**nlpD Murein hydrolase activator NlpD, Escherichia coli**

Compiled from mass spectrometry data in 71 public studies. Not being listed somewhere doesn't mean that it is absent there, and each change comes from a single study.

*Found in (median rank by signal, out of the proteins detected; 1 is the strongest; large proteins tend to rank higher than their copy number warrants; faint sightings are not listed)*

- cultured cells (Escherichia coli with Escherichia phage hildybeyeler) [#790 of 2400 (1 study)]
- cultured cells [#740 of 1700 (57 studies, middle half 560 to 910)]
- adhered cells [#660 of 1000 (1 study)]
- biofilm [#1000 of 2100 (2 studies, 730 to 1300)]
- cultured cells (Escherichia coli with Escherichia virus T7) [#1200 of 2700 (1 study)]
- cultured cells (Escherichia coli with Piromyces finnis) [#970 of 1600 (1 study)]

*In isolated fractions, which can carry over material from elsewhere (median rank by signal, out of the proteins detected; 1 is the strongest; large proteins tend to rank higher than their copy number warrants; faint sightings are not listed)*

- cultured cells, extracellular vesicles [#86 of 660 (2 studies, 30 to 140)]
- cultured cells, outer membrane vesicles [#52 of 210 (1 study)]
- cultured cells, membrane vesicles, gradient fraction 10 [#160 of 1100 (1 study)]
- cultured cells, membrane vesicles [#190 of 1500 (1 study)]
- cultured cells, membrane vesicles, gradient fraction 8 [#220 of 2000 (1 study)]
- cultured cells, Tris/Triton X-100-soluble fraction [#170 of 820 (1 study)]
- cultured cells, membrane vesicles, gradient fraction 7 [#280 of 2000 (1 study)]
- cultured cells, membrane vesicles, gradient fraction 11 [#320 of 1900 (1 study)]
- cultured cells, cell surface [#200 of 700 (1 study)]
- cultured cells, membrane vesicles, gradient fraction 6 [#370 of 2000 (1 study)]
- cultured cells, membranes [#360 of 1600 (2 studies, 300 to 410)]
- cultured cells, insoluble fraction [#420 of 2000 (2 studies, 370 to 470)]
- cultured cells, membrane vesicles, gradient fraction 5 [#560 of 2000 (1 study)]

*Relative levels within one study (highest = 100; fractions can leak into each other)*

- fractions of cultured cells: membrane vesicles, gradient fraction 8 100, membrane vesicles 93, membrane vesicles, gradient fraction 7 84, membrane vesicles, gradient fraction 10 84, down to membrane vesicles, gradient fraction 3 14
- fractions of cultured cells: Tris/Triton X-100-soluble fraction 100, Tris/SDS-soluble fraction 20, Tris-soluble fraction 10

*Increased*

- 90 min outgrowth vs stationary phase (0 min), in Escherichia coli K-12 cells growing in LB: 1.9× (n=2)
- nitroxoline-resistant mutant M10 vs wild type, in Escherichia coli ATCC 25922 grown to early stationary phase in Mueller-Hinton broth: 2.3× (n=4)
- evolved K4Me2 vs K4e parental strain, in engineered formatotrophic Escherichia coli K4 strains: 3.2× (n=3)
- EPEC-0 infection (2 h) vs uninfected, in human SNU-C5 colorectal cancer cells: 7.6× (n=2)
- EPEC-2 infection (2 h) vs uninfected, in human SNU-C5 colorectal cancer cells: 30× (n=2)
- EPEC-1 TirAA infection (2 h) vs uninfected, in human SNU-C5 colorectal cancer cells: 44× (n=2)

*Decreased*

- nanopillar surface NW-850-5 vs smooth titanium control surface, in Escherichia coli K12 cells recovered from titanium discs after 24 h: 1.8× (n=3)

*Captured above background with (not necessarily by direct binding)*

- RpoB-SPA pull-down vs untagged K12 mock pull-down, in anti-FLAG pull-downs from Escherichia coli K12 lysate with TEV elution: 2× (n=3, technical repeats)

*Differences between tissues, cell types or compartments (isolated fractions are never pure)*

- Tris/Triton X-100-soluble fraction vs Tris-soluble fraction, in Escherichia coli K-12 MG1655 cells grown in LB to early stationary phase: 15× higher (n=3)
- Tris/SDS-soluble fraction vs Tris-soluble fraction, in Escherichia coli K-12 MG1655 cells grown in LB to early stationary phase: 2× higher (n=3)
- outer membrane vesicles vs parent whole bacteria, in Escherichia coli cultured cells: 38× higher (n=3)